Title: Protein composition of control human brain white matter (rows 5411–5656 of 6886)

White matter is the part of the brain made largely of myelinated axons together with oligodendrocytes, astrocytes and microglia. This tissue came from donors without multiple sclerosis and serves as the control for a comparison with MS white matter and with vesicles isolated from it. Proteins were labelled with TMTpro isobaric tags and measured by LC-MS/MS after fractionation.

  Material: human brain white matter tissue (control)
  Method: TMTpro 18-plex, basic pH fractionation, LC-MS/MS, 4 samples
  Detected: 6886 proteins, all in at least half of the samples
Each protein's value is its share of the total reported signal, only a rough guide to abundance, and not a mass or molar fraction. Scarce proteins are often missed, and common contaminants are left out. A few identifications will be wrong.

5411. BCL2L1, Bcl-2-like protein 1  14 ppm
5412. P4HTM, Transmembrane prolyl 4-hydroxylase  13 ppm
5413. GAR1, H/ACA ribonucleoprotein complex subunit 1  13 ppm
5414. STX8, Syntaxin-8  13 ppm
5415. NNMT, Nicotinamide N-methyltransferase  13 ppm
5416. CHCHD4, Mitochondrial intermembrane space import and assembly protein 40  13 ppm
5417. MRTO4, mRNA turnover protein 4 homolog  13 ppm
5418. NR2F2, COUP transcription factor 2  13 ppm
5419. LRIG2, Leucine-rich repeats and immunoglobulin-like domains protein 2  13 ppm
5420. CCDC28A, Coiled-coil domain-containing protein 28A  13 ppm
5421. LRFN1, Leucine-rich repeat and fibronectin type III domain-containing protein 1  13 ppm
5422. SYNGR2, Synaptogyrin-2  13 ppm
5423. CDH4, Cadherin-4  13 ppm
5424. PARS2, Probable proline--tRNA ligase, mitochondrial  13 ppm
5425. FOXJ3, Forkhead box J3, isoform CRA_b  13 ppm
5426. ANKRD46, Ankyrin repeat domain-containing protein 46  13 ppm
5427. DHX38, Pre-mRNA-splicing factor ATP-dependent RNA helicase PRP16  13 ppm
5428. TNFAIP8L3, Tumor necrosis factor alpha-induced protein 8-like protein 3  13 ppm
5429. HDAC1, Histone deacetylase 1  13 ppm
5430. TFB1M, Dimethyladenosine transferase 1, mitochondrial  13 ppm
5431. IGHV5-51, Immunoglobulin heavy variable 5-51  13 ppm
5432. PPP1R11, E3 ubiquitin-protein ligase PPP1R11  13 ppm
5433. LGALS9, Galectin-9  13 ppm
5434. RNF34, E3 ubiquitin-protein ligase RNF34  13 ppm
5435. TIMM23, Mitochondrial import inner membrane translocase subunit Tim23  13 ppm
5436. BICD2, Protein bicaudal D homolog 2  13 ppm
5437. BBS5, BBSome complex member BBS5  13 ppm
5438. CABLES2, CDK5 and ABL1 enzyme substrate 2  13 ppm
5439. MYL9, Myosin regulatory light polypeptide 9  13 ppm
5440. NRIP2, Nuclear receptor-interacting protein 2  13 ppm
5441. POFUT2, GDP-fucose protein O-fucosyltransferase 2  13 ppm
5442. SGCE, Epsilon-sarcoglycan  13 ppm
5443. SHISA7, Protein shisa-7  13 ppm
5444. EMC6, ER membrane protein complex subunit 6  13 ppm
5445. MAPKAPK2, MAP kinase-activated protein kinase 2  13 ppm
5446. SLC9A2, Sodium/hydrogen exchanger 2  13 ppm
5447. SLC5A6, Sodium-dependent multivitamin transporter  13 ppm
5448. PCDHGC3, Protocadherin gamma-C3  13 ppm
5449. ACAD10, Acyl-CoA dehydrogenase family member 10  13 ppm
5450. KCTD2, BTB/POZ domain-containing protein KCTD2  13 ppm
5451. PTPRR, Protein-tyrosine-phosphatase  13 ppm
5452. ADCY3, Adenylate cyclase type 3  13 ppm
5453. TMED8, Protein TMED8  13 ppm
5454. GALT, Galactose-1-phosphate uridylyltransferase  13 ppm
5455. MPHOSPH8, M-phase phosphoprotein 8  13 ppm
5456. ARL10, ADP-ribosylation factor-like protein 10  13 ppm
5457. EFNB1, Ephrin-B1  13 ppm
5458. STK11IP, Serine/threonine-protein kinase 11-interacting protein  13 ppm
5459. MOAP1, Modulator of apoptosis 1  13 ppm
5460. RBM26, RNA-binding protein 26  13 ppm
5461. NFKB1, Nuclear factor NF-kappa-B p105 subunit  13 ppm
5462. ACAD11, Acyl-CoA dehydrogenase family member 11  13 ppm
5463. SEC11A, Signal peptidase complex catalytic subunit SEC11  13 ppm
5464. K7ESM1, NHR domain-containing protein  13 ppm
5465. SLC25A26, Mitochondrial S-adenosylmethionine carrier protein  13 ppm
5466. MSTO1, Protein misato homolog 1  13 ppm
5467. DDX39A, ATP-dependent RNA helicase DDX39A  13 ppm
5468. PBX1, Pre-B-cell leukemia transcription factor 1  13 ppm
5469. URM1, Ubiquitin-related modifier 1  13 ppm
5470. WDR36, WD repeat-containing protein 36  13 ppm
5471. WDR35, WD repeat-containing protein 35  13 ppm
5472. DNASE2, Deoxyribonuclease-2-alpha  13 ppm
5473. MBOAT2, Membrane-bound glycerophospholipid O-acyltransferase 2  13 ppm
5474. PROS1, Vitamin K-dependent protein S  13 ppm
5475. MID1IP1, Mid1-interacting protein 1  13 ppm
5476. NFXL1, NF-X1-type zinc finger protein NFXL1  13 ppm
5477. RCHY1, RING finger and CHY zinc finger domain-containing protein 1  13 ppm
5478. TRMU, Mitochondrial tRNA-specific 2-thiouridylase 1  13 ppm
5479. GPC6, Glypican-6  13 ppm
5480. IGF1R, Tyrosine-protein kinase receptor  13 ppm
5481. LANCL3, LanC-like protein 3  13 ppm
5482. PPP1R13B, Apoptosis-stimulating of p53 protein 1  13 ppm
5483. SMARCA1, SWI/SNF-related matrix-associated actin-dependent regulator of chromatin subfamily A member 1  13 ppm
5484. FBXO42, F-box only protein 42  13 ppm
5485. FGFR3, Fibroblast growth factor receptor 3  13 ppm
5486. CTR9, RNA polymerase-associated protein CTR9 homolog  13 ppm
5487. CD276, CD276 antigen  13 ppm
5488. RAMP1, Receptor activity-modifying protein 1  13 ppm
5489. SH3RF1, E3 ubiquitin-protein ligase SH3RF1  13 ppm
5490. MTUS2, Microtubule-associated tumor suppressor candidate 2  13 ppm
5491. GABRA5, Gamma-aminobutyric acid receptor subunit alpha-5  13 ppm
5492. LZTS3, Leucine zipper putative tumor suppressor 3  13 ppm
5493. RAB3D, Ras-related protein Rab-3D  13 ppm
5494. SYVN1, RING-type E3 ubiquitin transferase  13 ppm
5495. RING1, E3 ubiquitin-protein ligase RING1  13 ppm
5496. RPL37, Ribosomal protein L37  13 ppm
5497. COLEC12, Collectin-12  13 ppm
5498. NAP1L5, Nucleosome assembly protein 1-like 5  13 ppm
5499. UTP15, U3 small nucleolar RNA-associated protein 15 homolog  13 ppm
5500. CAV1, Caveolin-1  13 ppm
5501. TOR1AIP2, Torsin-1A-interacting protein 2  13 ppm
5502. DNAJC27, DnaJ homolog subfamily C member 27  13 ppm
5503. STEAP2, Metalloreductase STEAP2  13 ppm
5504. IL1RAP, Interleukin-1 receptor accessory protein  13 ppm
5505. SCO2, Protein SCO2 homolog, mitochondrial  13 ppm
5506. STK11, Non-specific serine/threonine protein kinase  13 ppm
5507. SCAPER, S phase cyclin A-associated protein in the endoplasmic reticulum  13 ppm
5508. TOMM6, Mitochondrial import receptor subunit TOM6 homolog  13 ppm
5509. SLAIN1, SLAIN motif-containing protein 1  13 ppm
5510. SGSH, N-sulphoglucosamine sulphohydrolase  13 ppm
5511. KIAA1671, Uncharacterized protein KIAA1671  12 ppm
5512. SMUG1, Single-strand selective monofunctional uracil DNA glycosylase  12 ppm
5513. PEDS1, Plasmanylethanolamine desaturase 1  12 ppm
5514. GDAP2, Ganglioside-induced differentiation-associated protein 2  12 ppm
5515. MUSTN1, Musculoskeletal embryonic nuclear protein 1  12 ppm
5516. EMC4, ER membrane protein complex subunit 4  12 ppm
5517. GOSR1, Golgi SNAP receptor complex member 1  12 ppm
5518. PON1, Serum paraoxonase/arylesterase 1  12 ppm
5519. SLC4A1AP, Kanadaptin  12 ppm
5520. SLC25A15, Mitochondrial ornithine transporter 1  12 ppm
5521. EXOSC5, Exosome complex component RRP46  12 ppm
5522. TAP2, Antigen peptide transporter 2  12 ppm
5523. MRPS9, Small ribosomal subunit protein uS9m  12 ppm
5524. TBXAS1, HCG14925, isoform CRA_a  12 ppm
5525. SCPEP1, Retinoid-inducible serine carboxypeptidase  12 ppm
5526. LAGE3, EKC/KEOPS complex subunit LAGE3  12 ppm
5527. GSTCD, Glutathione S-transferase C-terminal domain-containing protein  12 ppm
5528. UBE2A, Ubiquitin-conjugating enzyme E2 A  12 ppm
5529. GALNT17, Polypeptide N-acetylgalactosaminyltransferase 17  12 ppm
5530. PLEKHH1, Pleckstrin homology domain-containing family H member 1  12 ppm
5531. RAPGEF6, Rap guanine nucleotide exchange factor 6  12 ppm
5532. UNC13C, Protein unc-13 homolog C  12 ppm
5533. ATP6V0A2, V-type proton ATPase 116 kDa subunit a 2  12 ppm
5534. LBR, Delta(14)-sterol reductase LBR  12 ppm
5535. PTPMT1, Phosphatidylglycerophosphatase and protein-tyrosine phosphatase 1  12 ppm
5536. ASB6, Ankyrin repeat and SOCS box protein 6  12 ppm
5537. SDF2L1, Stromal cell-derived factor 2-like protein 1  12 ppm
5538. FDX2, Ferredoxin-2, mitochondrial  12 ppm
5539. BNIP3, BCL2/adenovirus E1B 19 kDa protein-interacting protein 3  12 ppm
5540. NAT14, Probable N-acetyltransferase 14  12 ppm
5541. TCEAL6, Transcription elongation factor A protein-like 6  12 ppm
5542. SHROOM1, Protein Shroom1  12 ppm
5543. STMN3, Stathmin-3  12 ppm
5544. ABI3, ABI gene family member 3  12 ppm
5545. CCS, Copper chaperone for superoxide dismutase  12 ppm
5546. RFFL, E3 ubiquitin-protein ligase rififylin  12 ppm
5547. SH3BP4, SH3 domain-binding protein 4  12 ppm
5548. DLG5, Disks large homolog 5  12 ppm
5549. AFM, Afamin  12 ppm
5550. ECSIT, Evolutionarily conserved signaling intermediate in Toll pathway, mitochondrial  12 ppm
5551. DPH5, Diphthine methyl ester synthase  12 ppm
5552. CASP1, Caspase-1  12 ppm
5553. SLC13A5, Na(+)/citrate cotransporter  12 ppm
5554. PTPRJ, Protein-tyrosine-phosphatase  12 ppm
5555. NADSYN1, Glutamine-dependent NAD(+) synthetase  12 ppm
5556. PALMD, Palmdelphin  12 ppm
5557. DOP1A, Protein dopey-1  12 ppm
5558. PTGIS, Prostacyclin synthase  12 ppm
5559. ENG, Endoglin  12 ppm
5560. PRKD3, Serine/threonine-protein kinase D3  12 ppm
5561. SNX14, Sorting nexin-14  12 ppm
5562. SYT13, Synaptotagmin-13  12 ppm
5563. SAA2, Serum amyloid A-2 protein  12 ppm
5564. ZNRD2, Protein ZNRD2  12 ppm
5565. IL16, Pro-interleukin-16  12 ppm
5566. MBLAC1, Metallo-beta-lactamase domain-containing protein 1  12 ppm
5567. STOX2, Storkhead-box protein 2  12 ppm
5568. YBX1, Y-box-binding protein 1  12 ppm
5569. ENGASE, Cytosolic endo-beta-N-acetylglucosaminidase  12 ppm
5570. B2M, Beta-2-microglobulin  12 ppm
5571. MMP24OS, Protein MMP24OS  12 ppm
5572. CERS6, Ceramide synthase 6  12 ppm
5573. TBR1, T-box brain protein 1  12 ppm
5574. TFIP11, Tuftelin-interacting protein 11  12 ppm
5575. C1QL3, Complement C1q-like protein 3  12 ppm
5576. MTMR14, Phosphatidylinositol-3,5-bisphosphate 3-phosphatase MTMR14  12 ppm
5577. MIB1, E3 ubiquitin-protein ligase MIB1  12 ppm
5578. FLCN, Folliculin  12 ppm
5579. FHL3, Four and a half LIM domains protein 3  12 ppm
5580. PARP2, Poly [ADP-ribose] polymerase  12 ppm
5581. ITIH1, Inter-alpha-trypsin inhibitor heavy chain H1  12 ppm
5582. SLAIN2, SLAIN motif-containing protein 2  12 ppm
5583. IQCB1, IQ calmodulin-binding motif-containing protein 1  12 ppm
5584. BTN2A1, Butyrophilin subfamily 2 member A1  12 ppm
5585. R3HDM1, R3H domain-containing protein 1  12 ppm
5586. SBNO1, Protein strawberry notch homolog 1  12 ppm
5587. MAN2B2, Epididymis-specific alpha-mannosidase  12 ppm
5588. XRCC1, DNA repair protein XRCC1  12 ppm
5589. ELMOD2, ELMO domain-containing protein 2  12 ppm
5590. MAN2A1, Alpha-mannosidase 2  12 ppm
5591. NKRF, NF-kappa-B-repressing factor  12 ppm
5592. YPEL2, Protein yippee-like 2  12 ppm
5593. DSP, Desmoplakin  12 ppm
5594. CTBP2, C-terminal-binding protein 2  12 ppm
5595. ICOSLG, ICOS ligand  12 ppm
5596. RBP4, Retinol-binding protein  12 ppm
5597. CRELD2, Protein disulfide isomerase CRELD2  12 ppm
5598. CHRNA4, Neuronal acetylcholine receptor subunit alpha-4  12 ppm
5599. SEMA6A, Semaphorin-6A  12 ppm
5600. GJC2, Gap junction gamma-2 protein  12 ppm
5601. P2RY1, P2Y purinoceptor 1  12 ppm
5602. CPS1, Carbamoyl-phosphate synthase [ammonia], mitochondrial  12 ppm
5603. AP1S2, AP-1 complex subunit sigma-2  12 ppm
5604. APOC2, Apolipoprotein C-II  12 ppm
5605. PPP2R1B, Serine/threonine-protein phosphatase 2A 65 kDa regulatory subunit A beta isoform  12 ppm
5606. IPO13, Importin-13  12 ppm
5607. GRAMD1A, Protein Aster-A  12 ppm
5608. YY1, Transcriptional repressor protein YY1  12 ppm
5609. NELFA, Negative elongation factor A  12 ppm
5610. ADAMTS4, A disintegrin and metalloproteinase with thrombospondin motifs 4  12 ppm
5611. FBLL1, RNA 2'-O-methyltransferase FBLL1  12 ppm
5612. TAF6L, TAF6-like RNA polymerase II p300/CBP-associated factor-associated factor 65 kDa subunit 6L  12 ppm
5613. BTD, Biotinidase  12 ppm
5614. ZC3H4, Zinc finger CCCH domain-containing protein 4  12 ppm
5615. TMEM119, Transmembrane protein 119  12 ppm
5616. FAM135B, Protein FAM135B  12 ppm
5617. TBC1D22A, TBC1 domain family member 22A  12 ppm
5618. C1QA, Complement C1q subcomponent subunit A  12 ppm
5619. PAPOLA, Poly(A) polymerase alpha  12 ppm
5620. PMM2, Phosphomannomutase  12 ppm
5621. RPS6KA4, Ribosomal protein S6 kinase alpha-4  12 ppm
5622. DENND11, DENN domain-containing protein 11  12 ppm
5623. HDGFL2, Hepatoma-derived growth factor-related protein 2  12 ppm
5624. XKR7, XK-related protein 7  12 ppm
5625. DNAJB5, DnaJ homolog subfamily B member 5  11 ppm
5626. HMGCLL1, 3-hydroxy-3-methylglutaryl-CoA lyase, cytoplasmic  11 ppm
5627. TVP23B, Golgi apparatus membrane protein TVP23 homolog  11 ppm
5628. CARHSP1, Calcium-regulated heat-stable protein 1  11 ppm
5629. NUP43, Nucleoporin Nup43  11 ppm
5630. AMFR, E3 ubiquitin-protein ligase AMFR  11 ppm
5631. ANO8, Anoctamin-8  11 ppm
5632. DNAAF10, Dynein axonemal assembly factor 10  11 ppm
5633. MPO, Myeloperoxidase  11 ppm
5634. TRIR, Telomerase RNA component interacting RNase  11 ppm
5635. PARVB, Beta-parvin  11 ppm
5636. SOX10, Transcription factor SOX-10  11 ppm
5637. ALDH1A3, Retinaldehyde dehydrogenase 3  11 ppm
5638. MRPL2, Large ribosomal subunit protein uL2m  11 ppm
5639. RBM25, RNA-binding protein 25  11 ppm
5640. VPS37A, Vacuolar protein sorting-associated protein 37A  11 ppm
5641. SNX15, Sorting nexin-15  11 ppm
5642. FBXO38, F-box only protein 38  11 ppm
5643. DUS2, tRNA-dihydrouridine(20) synthase [NAD(P)+]-like  11 ppm
5644. SLC7A5, Large neutral amino acids transporter small subunit 1  11 ppm
5645. TP53I11, Tumor protein p53-inducible protein 11  11 ppm
5646. P4HA1, Prolyl 4-hydroxylase subunit alpha-1  11 ppm
5647. MIGA2, Mitoguardin 2  11 ppm
5648. CMTR1, Cap-specific mRNA (nucleoside-2'-O-)-methyltransferase 1  11 ppm
5649. NR3C1, Glucocorticoid receptor  11 ppm
5650. ZNF483, Zinc finger protein 483  11 ppm
5651. MRPS28, Small ribosomal subunit protein bS1m  11 ppm
5652. ATP6V1G1, V-type proton ATPase subunit G 1  11 ppm
5653. DRAP1, Dr1-associated corepressor  11 ppm
5654. PPP4R2, Serine/threonine-protein phosphatase 4 regulatory subunit 2  11 ppm
5655. DUSP14, Dual specificity protein phosphatase 14  11 ppm
5656. WDR54, WD repeat-containing protein 54  11 ppm